**GPNMB – Glycoprotein nmb in Bos taurus [A0A3Q1LN69]**

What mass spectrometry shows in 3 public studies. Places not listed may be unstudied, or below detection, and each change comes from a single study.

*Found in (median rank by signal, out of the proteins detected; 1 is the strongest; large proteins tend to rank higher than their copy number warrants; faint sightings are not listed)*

myoblasts [rank 470 of 4800 (1 study)]
kidney [rank 700 of 5200 (1 study)]

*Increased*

primary bovine myoblast lines derived from skeletal muscle and expanded in culture | conventional differentiation medium vs undifferentiated myoblasts in myoblast medium | 6.1x (n=2)

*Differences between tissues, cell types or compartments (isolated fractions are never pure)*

Bos taurus decellularized extracellular matrix | ovarian cortex vs ovarian medulla | 4.3x lower (n=10)